== Sarkosyl-soluble detergent-insoluble proteins of human HEK293 cells expressing huntingtin exon 1 with 16 glutamines (1 to 223 of 3347) ==

HEK293 cells were transfected with huntingtin exon 1 (Httex1) carrying a normal-length tract of 16 glutamines, a form that does not aggregate. Two days later the cells were lysed in NP-40 and Triton X-100. The detergent-insoluble pellet was then extracted with the ionic detergent Sarkosyl, and the proteins released by that step were analysed.

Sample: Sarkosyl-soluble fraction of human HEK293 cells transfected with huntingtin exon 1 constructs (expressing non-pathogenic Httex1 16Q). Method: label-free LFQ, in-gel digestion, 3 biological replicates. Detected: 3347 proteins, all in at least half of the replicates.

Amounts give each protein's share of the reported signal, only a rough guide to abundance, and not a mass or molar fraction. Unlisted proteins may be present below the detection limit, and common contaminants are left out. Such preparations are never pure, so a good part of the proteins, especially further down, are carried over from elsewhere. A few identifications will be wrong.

rank	gene	accession	protein	abundance (%)	known_location
1	H4C1	P62805	Histone H4	11	nucleus and chromosome
2	H2AC20/H2AC18	Q16777	Histone H2A type 2-C	3.6	nucleus and chromosome
3	H2BC26	Q8N257	Histone H2B type 3-B	2.8	nucleus and chromosome
4	HNRNPA2B1	P22626	Heterogeneous nuclear ribonucleoproteins A2/B1	2.1	nucleus and nucleoplasm
5	H3C15	Q71DI3	Histone H3.2	2.1	nucleus and chromosome
6	RPS27A	P62979	Ubiquitin-ribosomal protein eS31 fusion protein	1.9	cytoplasm and nucleus
7	H1-4	P10412	Histone H1.4	1.7	nucleus and chromosome
8	VIM	P08670	Vimentin	1.6	cytoplasm and cytoskeleton
9	HNRNPA1/HNRNPA1L3	P09651	Heterogeneous nuclear ribonucleoprotein A1	1.5	nucleus and cytoplasm
10	NPM1	P06748	Nucleophosmin	1.4	nucleus and nucleolus
11	HNRNPK	P61978	Heterogeneous nuclear ribonucleoprotein K	0.99	cytoplasm and nucleus
12	ACTG1	P63261	Actin, cytoplasmic 2	0.86	cytoplasm and cytoskeleton
13	HNRNPU	Q00839	Heterogeneous nuclear ribonucleoprotein U	0.75	nucleus and chromosome
14	PARP1	P09874	Poly [ADP-ribose] polymerase 1	0.7	chromosome and nucleus
15	RPS9	P46781	Small ribosomal subunit protein uS4	0.65	cytoplasm and nucleus
16	ERH	P84090	Enhancer of rudimentary homolog	0.64	nucleus
17	RPL18	Q07020	Large ribosomal subunit protein eL18	0.58	cytoplasm and cytosol
18	NCL	P19338	Nucleolin	0.55	nucleus and nucleolus
19	PTBP1	P26599	Polypyrimidine tract-binding protein 1	0.52	nucleus
20	RPL6	Q02878	Large ribosomal subunit protein eL6	0.51	cytoplasm and cytosol
21	H2AZ2/H2AZ1	Q71UI9	Histone H2A.V	0.51	nucleus and chromosome
22	SRSF3	P84103	Serine/arginine-rich splicing factor 3	0.5	nucleus and cytoplasm
23	RPS12	P25398	Small ribosomal subunit protein eS12	0.5	cytoplasm and nucleus
24	RPS7	P62081	Small ribosomal subunit protein eS7	0.49	cytoplasm and cytoskeleton
25	DHX9	Q08211	ATP-dependent RNA helicase A	0.47	nucleus and nucleoplasm
26	RPS18	P62269	Small ribosomal subunit protein uS13	0.45	cytoplasm
27	RPLP0/RPLP0P6	P05388	Large ribosomal subunit protein uL10	0.44	nucleus and cytoplasm
28	SFPQ	P23246	Splicing factor, proline- and glutamine-rich	0.43	nucleus and cytoplasm
29	MATR3	A8MXP9	Matrin-3	0.42	
30	RPS13	P62277	Small ribosomal subunit protein uS15	0.42	cytoplasm and nucleus
31	DDX21	Q9NR30	Nucleolar RNA helicase 2	0.41	nucleus and nucleolus
32	RPL10A	P62906	Large ribosomal subunit protein uL1	0.4	cytoplasm
33	RPL13	P26373	Large ribosomal subunit protein eL13	0.4	cytoplasm
34	HNRNPH1	P31943	Heterogeneous nuclear ribonucleoprotein H	0.4	nucleus and nucleoplasm
35	HNRNPM	P52272	Heterogeneous nuclear ribonucleoprotein M	0.39	nucleus and nucleolus
36	RPS4X	P62701	Small ribosomal subunit protein eS4, X isoform	0.38	cytoplasm and nucleus
37	DDX39B	Q13838	Spliceosome RNA helicase DDX39B	0.37	nucleus and cytoplasm
38	HNRNPA3	P51991	Heterogeneous nuclear ribonucleoprotein A3	0.37	nucleus
39	RPL38	P63173	Large ribosomal subunit protein eL38	0.36	cytoplasm
40	RBMX	P38159	RNA-binding motif protein, X chromosome	0.36	nucleus
41	H2BC1	Q96A08	Histone H2B type 1-A	0.36	nucleus and chromosome
42	ILF3	Q12906	Interleukin enhancer-binding factor 3	0.34	nucleus and nucleolus
43	RPS25	P62851	Small ribosomal subunit protein eS25	0.34	cytoplasm
44	RPL12	P30050	Large ribosomal subunit protein uL11	0.34	cytoplasm
45	RPL7A	P62424	Large ribosomal subunit protein eL8	0.33	cytoplasm
46	RPS10	P46783	Small ribosomal subunit protein eS10	0.33	cytoplasm and nucleus
47	SRSF1	Q07955	Serine/arginine-rich splicing factor 1	0.32	cytoplasm and nucleus
48	RPS8	P62241	Small ribosomal subunit protein eS8	0.31	cytoplasm and membrane
49	RPLP2	P05387	Large ribosomal subunit protein P2	0.31	
50	H3-7	Q5TEC6	Histone H3-7	0.3	nucleus and chromosome
51	EEF1A1/EEF1A1P5	P68104	Elongation factor 1-alpha 1	0.3	cytoplasm and nucleus
52	RPL15	P61313	Large ribosomal subunit protein eL15	0.3	cytoplasm
53	FBL	P22087	rRNA 2'-O-methyltransferase fibrillarin	0.3	nucleus and nucleolus
54	SNRPD1	P62314	Small nuclear ribonucleoprotein Sm D1	0.3	cytoplasm and cytosol
55	RPS3	P23396	Small ribosomal subunit protein uS3	0.3	cytoplasm and nucleus
56	ILF2	Q12905	Interleukin enhancer-binding factor 2	0.3	nucleus and nucleolus
57	DDX5	P17844	Probable ATP-dependent RNA helicase DDX5	0.29	nucleus and nucleolus
58	RPS19	P39019	Small ribosomal subunit protein eS19	0.29	cytoplasm and nucleus
59	RPL4	P36578	Large ribosomal subunit protein uL4	0.29	cytoplasm
60	RPL23A	P62750	Large ribosomal subunit protein uL23	0.28	cytoplasm and nucleus
61	NONO	Q15233	Non-POU domain-containing octamer-binding protein	0.28	nucleus and nucleolus
62	RPS3A	P61247	Small ribosomal subunit protein eS1	0.28	cytoplasm and nucleus
63	HNRNPDL	O14979	Heterogeneous nuclear ribonucleoprotein D-like	0.28	nucleus and cytoplasm
64	RPL7	P18124	Large ribosomal subunit protein uL30	0.28	cytoplasm
65	LMNB1	P20700	Lamin-B1	0.28	nucleus
66	RPL27	P61353	Large ribosomal subunit protein eL27	0.27	cytoplasm and cytosol
67	SERBP1	Q8NC51	SERPINE1 mRNA-binding protein 1	0.27	cytoplasm and nucleus
68	SNRNP200	O75643	U5 small nuclear ribonucleoprotein 200 kDa helicase	0.27	nucleus
69	RPSA	P08865	Small ribosomal subunit protein uS2	0.27	cell membrane and cytoplasm
70	RPS26/RPS26P11	P62854	Small ribosomal subunit protein eS26	0.26	cytoplasm and cytosol
71	RPL31	P62899	Large ribosomal subunit protein eL31	0.26	cytoplasm
72	SNU13	P55769	NHP2-like protein 1	0.24	nucleus and nucleolus
73	RPS5	P46782	Small ribosomal subunit protein uS7	0.24	cytoplasm and nucleus
74	HNRNPAB	Q99729	Heterogeneous nuclear ribonucleoprotein A/B	0.24	nucleus and cytoplasm
75	RPS2	P15880	Small ribosomal subunit protein uS5	0.24	cytoplasm and nucleus
76	RPL18A	Q02543	Large ribosomal subunit protein eL20	0.24	cytoplasm
77	HNRNPR	O43390	Heterogeneous nuclear ribonucleoprotein R	0.24	nucleus and microsome
78	FAU	E9PR30	FAU ubiquitin like and ribosomal protein S30 fusion	0.23	
79	RACK1	P63244	Small ribosomal subunit protein RACK1	0.23	cell membrane and cytoplasm
80	HNRNPL	P14866	Heterogeneous nuclear ribonucleoprotein L	0.23	nucleus and nucleoplasm
81	SRSF7	Q16629	Serine/arginine-rich splicing factor 7	0.22	nucleus and cytoplasm
82	RPL26	P61254	Large ribosomal subunit protein uL24	0.22	cytoplasm
83	SRRM2	Q9UQ35	Serine/arginine repetitive matrix protein 2	0.22	nucleus
84	RPS27	P42677	Small ribosomal subunit protein eS27	0.22	cytoplasm and nucleus
85	RPL11	P62913	Large ribosomal subunit protein uL5	0.22	nucleus and nucleolus
86	RPS14	P62263	Small ribosomal subunit protein uS11	0.21	cytoplasm and nucleus
87	HNRNPH3	P31942	Heterogeneous nuclear ribonucleoprotein H3	0.21	nucleus
88	RPL17	P18621	Large ribosomal subunit protein uL22	0.21	cytoplasm
89	HNRNPA0	Q13151	Heterogeneous nuclear ribonucleoprotein A0	0.21	nucleus
90	PRPF19	Q9UMS4	Pre-mRNA-processing factor 19	0.2	nucleus and nucleoplasm
91	RPL9	P32969	Large ribosomal subunit protein uL6	0.2	cytoplasm
92	CCAR1	Q8IX12	Cell division cycle and apoptosis regulator protein 1	0.2	cytoplasm and perinuclear region
93	RPL8	P62917	Large ribosomal subunit protein uL2	0.2	cytoplasm
94	RPS20	P60866	Small ribosomal subunit protein uS10	0.2	cytoplasm
95	RPS16	P62249	Small ribosomal subunit protein uS9	0.2	cytoplasm and nucleus
96	HNRNPD	Q14103	Heterogeneous nuclear ribonucleoprotein D0	0.2	nucleus and cytoplasm
97	SLC25A5	P05141	ADP/ATP translocase 2	0.2	mitochondrion and membrane
98	PRPF8	Q6P2Q9	Pre-mRNA-processing-splicing factor 8	0.19	nucleus
99	RPL3	P39023	Large ribosomal subunit protein uL3	0.19	nucleus and nucleolus
100	RAN	P62826	GTP-binding nuclear protein Ran	0.19	nucleus and cytoplasm
101	TPR	P12270	Nucleoprotein TPR	0.19	nucleus and nuclear pore complex
102	RPS11	P62280	Small ribosomal subunit protein uS17	0.19	cytoplasm and nucleus
103	ELAVL1	Q15717	ELAV-like protein 1	0.19	cytoplasm and nucleus
104	MYBBP1A	Q9BQG0	Myb-binding protein 1A	0.19	cytoplasm and nucleus
105	RPL27A	P46776	Large ribosomal subunit protein uL15	0.18	cytoplasm
106	RPL14	P50914	Large ribosomal subunit protein eL14	0.18	cytoplasm
107	RPL13A	P40429	Large ribosomal subunit protein uL13	0.18	cytoplasm
108	RPL35	P42766	Large ribosomal subunit protein uL29	0.17	cytoplasm
109	RPL28	P46779	Large ribosomal subunit protein eL28	0.17	cytoplasm
110	PRKDC	P78527	DNA-dependent protein kinase catalytic subunit	0.17	nucleus and nucleolus
111	SNRPD2	P62316	Small nuclear ribonucleoprotein Sm D2	0.17	cytoplasm and cytosol
112	RPL32	P62910	Large ribosomal subunit protein eL32	0.17	cytoplasm
113	RPL19	P84098	Large ribosomal subunit protein eL19	0.16	cytoplasm
114	SRSF9	Q13242	Serine/arginine-rich splicing factor 9	0.16	nucleus
115	HSPA1B/HSPA1A	P0DMV9	Heat shock 70 kDa protein 1B	0.16	cytoplasm and cytoskeleton
116	RPL35A	P18077	Large ribosomal subunit protein eL33	0.16	cytoplasm
117	BANF1	O75531	Barrier-to-autointegration factor	0.16	nucleus and chromosome
118	RPS6	P62753	Small ribosomal subunit protein eS6	0.16	cytoplasm and nucleus
119	RPL5	P46777	Large ribosomal subunit protein uL18	0.16	cytoplasm and nucleus
120	RPL30	P62888	Large ribosomal subunit protein eL30	0.16	cytoplasm
121	SPTBN1	Q01082	Spectrin beta chain, non-erythrocytic 1	0.16	cytoplasm and cytoskeleton
122	DDX3X	O00571	ATP-dependent RNA helicase DDX3X	0.16	cell membrane and nucleus
123	SNRPD3	P62318	Small nuclear ribonucleoprotein Sm D3	0.16	cytoplasm and cytosol
124	NOP56	O00567	Nucleolar protein 56	0.16	nucleus and nucleolus
125	RPL29	P47914	Large ribosomal subunit protein eL29	0.15	cytoplasm
126	NUMA1	Q14980	Nuclear mitotic apparatus protein 1	0.15	nucleus and nucleoplasm
127	SNRPF	P62306	Small nuclear ribonucleoprotein F	0.15	cytoplasm and cytosol
128	RMC1	Q96DM3	Regulator of MON1-CCZ1 complex	0.15	lysosome and late endosome membrane
129	RPS15A	P62244	Small ribosomal subunit protein uS8	0.15	cytoplasm and nucleus
130	EIF4A3	P38919	Eukaryotic initiation factor 4A-III	0.15	nucleus and cytoplasm
131	RPS21	P63220	Small ribosomal subunit protein eS21	0.15	cytoplasm and cytosol
132	MKI67	P46013	Proliferation marker protein Ki-67	0.15	chromosome and nucleus
133	RPL10	F8W7C6	Ribosomal protein L10	0.14	
134	EFTUD2	Q15029	116 kDa U5 small nuclear ribonucleoprotein component	0.14	nucleus
135	ANXA6	P08133	Annexin A6	0.14	cytoplasm and melanosome
136	RPS23	P62266	Small ribosomal subunit protein uS12	0.14	cytoplasm and cytosol
137	MACROH2A1	O75367	Core histone macro-H2A.1	0.14	nucleus and chromosome
138	RSL1D1	O76021	Ribosomal L1 domain-containing protein 1	0.14	nucleus and nucleolus
139	RALY	Q9UKM9	RNA-binding protein Raly	0.14	nucleus
140	DSP	P15924	Desmoplakin	0.14	cell junction and desmosome
141	CBX3	Q13185	Chromobox protein homolog 3	0.14	nucleus
142	SNRPB/SNRPN	P14678	Small nuclear ribonucleoprotein-associated proteins B and B'	0.14	cytoplasm and cytosol
143	DEK	P35659	Protein DEK	0.13	nucleus
144	RANBP2	P49792	E3 SUMO-protein ligase RanBP2	0.13	nucleus and nuclear pore complex
145	BCLAF1	Q9NYF8	Bcl-2-associated transcription factor 1	0.13	cytoplasm and nucleus
146	SRSF10	O75494	Serine/arginine-rich splicing factor 10	0.13	nucleus and cytoplasm
147	NOLC1	Q14978	Nucleolar and coiled-body phosphoprotein 1	0.13	nucleus and nucleolus
148	PDCD11	Q14690	Protein RRP5 homolog	0.13	nucleus and nucleolus
149	RPS17	P08708	Small ribosomal subunit protein eS17	0.13	cytoplasm and nucleus
150	SNRPA	P09012	U1 small nuclear ribonucleoprotein A	0.13	nucleus
151	SNRPG/SNRPGP15	P62308	Small nuclear ribonucleoprotein G	0.12	cytoplasm and cytosol
152	RPL24	P83731	Large ribosomal subunit protein eL24	0.12	cytoplasm
153	RCC1	P18754	Regulator of chromosome condensation	0.12	nucleus and chromosome
154	RPL34	P49207	Large ribosomal subunit protein eL34	0.12	cytoplasm and cytosol
155	H1-2	P16403	Histone H1.2	0.12	nucleus and chromosome
156	RPL22	P35268	Large ribosomal subunit protein eL22	0.12	cytoplasm
157	DDX17	Q92841	Probable ATP-dependent RNA helicase DDX17	0.12	nucleus and nucleolus
158	PPP1CA	P62136	Serine/threonine-protein phosphatase PP1-alpha catalytic subunit	0.12	cytoplasm and nucleus
159	RPL23	P62829	Large ribosomal subunit protein uL14	0.12	cytoplasm
160	RBM14	Q96PK6	RNA-binding protein 14	0.12	nucleus and nucleolus
161	HMGN2	P05204	Non-histone chromosomal protein HMG-17	0.12	nucleus and cytoplasm
162	TOP2B	Q02880	DNA topoisomerase 2-beta	0.12	nucleus and nucleolus
163	PA2G4	Q9UQ80	Proliferation-associated protein 2G4	0.12	cytoplasm and nucleus
164	TOP1	P11387	DNA topoisomerase 1	0.11	nucleus and nucleolus
165	SAFB	Q15424	Scaffold attachment factor B1	0.11	nucleus
166	SF3B3	Q15393	Splicing factor 3B subunit 3	0.11	nucleus
167	RPLP1	P05386	Large ribosomal subunit protein P1	0.11	
168	XRCC6	P12956	X-ray repair cross-complementing protein 6	0.11	nucleus and chromosome
169	SF3B1	O75533	Splicing factor 3B subunit 1	0.11	nucleus
170	U2AF2	P26368	Splicing factor U2AF 65 kDa subunit	0.11	nucleus
171	SRSF2	Q01130	Serine/arginine-rich splicing factor 2	0.11	nucleus and nucleoplasm
172	PNN	Q9H307	Pinin	0.11	nucleus and cell junction
173	THRAP3	Q9Y2W1	Thyroid hormone receptor-associated protein 3	0.11	nucleus and nucleoplasm
174	KPNA2	P52292	Importin subunit alpha-1	0.11	cytoplasm and nucleus
175	SYNCRIP	O60506	Heterogeneous nuclear ribonucleoprotein Q	0.1	cytoplasm and microsome
176	RPS28	P62857	Small ribosomal subunit protein eS28	0.1	cytoplasm and cytosol
177	XRCC5	P13010	X-ray repair cross-complementing protein 5	0.1	nucleus and nucleolus
178	ACIN1	S4R3H4	Apoptotic chromatin condensation inducer 1	0.1	
179	RPL37A	P61513	Large ribosomal subunit protein eL43	0.1	cytoplasm
180	CFL1	P23528	Cofilin-1	0.1	nucleus and cytoplasm
181	CLTC	Q00610	Clathrin heavy chain 1	0.1	cytoplasmic vesicle membrane and membrane
182	DKC1	O60832	H/ACA ribonucleoprotein complex subunit DKC1	0.1	nucleus and nucleolus
183	LRRC59	Q96AG4	Leucine-rich repeat-containing protein 59	0.1	microsome membrane and endoplasmic reticulum
184	NOP58	Q9Y2X3	Nucleolar protein 58	0.097	nucleus and nucleolus
185	RPS29	P62273	Small ribosomal subunit protein uS14	0.096	cytoplasm and cytosol
186	NOP2	P46087	28S rRNA (cytosine(4447)-C(5))-methyltransferase	0.096	nucleus and nucleolus
187	LMNA	P02545	Prelamin-A/C	0.095	nucleus and nucleoplasm
188	CBX5	P45973	Chromobox protein homolog 5	0.095	nucleus and chromosome
189	SARNP	P82979	SAP domain-containing ribonucleoprotein	0.095	nucleus
190	ALYREF	Q86V81	THO complex subunit 4	0.095	nucleus and cytoplasm
191	SPTBN2	O15020	Spectrin beta chain, non-erythrocytic 2	0.094	cytoplasm and cytoskeleton
192	HEATR1	Q9H583	HEAT repeat-containing protein 1	0.093	nucleus and nucleolus
193	PABPC1	P11940	Polyadenylate-binding protein 1	0.091	cytoplasm and stress granule
194	RTRAF	Q9Y224	RNA transcription, translation and transport factor protein	0.091	nucleus and cytoplasm
195	BRIX1	Q8TDN6	Ribosome biogenesis protein BRX1 homolog	0.091	nucleus and nucleolus
196	NUDT21	O43809	Cleavage and polyadenylation specificity factor subunit 5	0.091	nucleus and cytoplasm
197	SNRPE	P62304	Small nuclear ribonucleoprotein E	0.09	cytoplasm and cytosol
198	RUVBL1	Q9Y265	RuvB-like 1	0.089	nucleus and nucleoplasm
199	SMARCA5	O60264	SWI/SNF-related matrix-associated actin-dependent regulator of chromatin subfamily A member 5	0.089	nucleus and chromosome
200	TOP2A	P11388	DNA topoisomerase 2-alpha	0.089	cytoplasm and nucleus
201	RBM8A	Q9Y5S9	RNA-binding protein 8A	0.089	nucleus and cytoplasm
202	SON	P18583	Protein SON	0.087	nucleus
203	MDN1	Q9NU22	Midasin	0.087	nucleus and nucleolus
204	DYNLL1	P63167	Dynein light chain 1, cytoplasmic	0.086	cytoplasm and cytoskeleton
205	WDR36	Q8NI36	WD repeat-containing protein 36	0.086	nucleus and nucleolus
206	MDC1	Q14676	Mediator of DNA damage checkpoint protein 1	0.086	nucleus and chromosome
207	CPNE3	O75131	Copine-3	0.085	nucleus and cytoplasm
208	SF3B5	Q9BWJ5	Splicing factor 3B subunit 5	0.084	nucleus
209	RPL21	P46778	Large ribosomal subunit protein eL21	0.083	cytoplasm and cytosol
210	PPIB	P23284	Peptidyl-prolyl cis-trans isomerase B	0.083	virion and endoplasmic reticulum
211	RBBP4	Q09028	Histone-binding protein RBBP4	0.083	nucleus and chromosome
212	SNRNP40	Q96DI7	U5 small nuclear ribonucleoprotein 40 kDa protein	0.082	nucleus
213	SF3A1	Q15459	Splicing factor 3A subunit 1	0.082	nucleus
214	YBX3	P16989	Y-box-binding protein 3	0.082	cytoplasm and nucleus
215	MACROH2A2	Q9P0M6	Core histone macro-H2A.2	0.082	nucleus and chromosome
216	EIF5A/EIF5AL1	P63241	Eukaryotic translation initiation factor 5A-1	0.081	cytoplasm and nucleus
217	RBM3	P98179	RNA-binding protein 3	0.081	nucleus and cytoplasm
218	SF3A3	Q12874	Splicing factor 3A subunit 3	0.08	nucleus
219	GNG12	Q9UBI6	Guanine nucleotide-binding protein G(I)/G(S)/G(O) subunit gamma-12	0.079	cell membrane
220	RPF2	Q9H7B2	Ribosome production factor 2 homolog	0.079	nucleus and nucleolus
221	SNRPA1	P09661	U2 small nuclear ribonucleoprotein A'	0.079	nucleus
222	HNRNPF	P52597	Heterogeneous nuclear ribonucleoprotein F	0.076	nucleus and nucleoplasm
223	SNRNP70	P08621	U1 small nuclear ribonucleoprotein 70 kDa	0.076	nucleus and nucleoplasm

Histones, heterogeneous nuclear ribonucleoproteins, nucleophosmin and ribosomal proteins lead the list. Chromatin and RNA–protein complexes resist mild non-ionic detergents, so their prominence reflects how the fraction was prepared rather than the whole-cell proteome.